Sus scrofa A0A8W4FMG3 (Ig-like domain-containing protein)

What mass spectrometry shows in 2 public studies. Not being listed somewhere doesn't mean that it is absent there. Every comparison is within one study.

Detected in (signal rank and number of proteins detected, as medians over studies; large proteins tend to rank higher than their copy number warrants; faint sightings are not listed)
* vocal fold [no. 230 of 1600 (1 study)]
* small intestine submucosa [no. 260 of 1300 (1 study)]
* lung [no. 1300 of 6100 (1 study)]